Chemotaxis protein CheY (cheY) in Bacillus subtilis

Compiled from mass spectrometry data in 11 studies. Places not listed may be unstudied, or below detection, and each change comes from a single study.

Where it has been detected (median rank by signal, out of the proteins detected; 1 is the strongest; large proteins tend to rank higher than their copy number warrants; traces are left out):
* cultured cells — rank 270 of 1700 (8 studies, middle half 230 to 350)
* pellicle biofilm — rank 460 of 2500 (1 study)
* spores and germinating cells — rank 540 of 1500 (1 study)
* spores — rank 970 of 1800 (1 study)

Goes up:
* 75 g/L surfactin (10 min) vs untreated [Bacillus subtilis strain 168 (KM0) cells grown in mineral salt medium]: 1.5× (n=3)
* transition phase vs late exponential phase, wild type [Bacillus subtilis 168 cells grown in LB]: 2.1× (n=4)
* transition phase vs late exponential phase, ymcA deletion [Bacillus subtilis 168 cells grown in LB]: 1.6× (n=4)

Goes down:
* ymcA deletion vs wild type, late exponential phase [Bacillus subtilis 168 cells grown in LB]: 2.3× (n=4)
* ymcA deletion vs (p)ppGpp0 parent, late exponential phase [Bacillus subtilis 168 cells grown in LB]: 1.8× (n=4)
* 20 h vs 8 h of biofilm growth [pellicle biofilm of Bacillus subtilis NCIB 3610]: 1.9× (n=3)
* 32 h vs 8 h of biofilm growth [pellicle biofilm of Bacillus subtilis NCIB 3610]: 1.7× (n=3)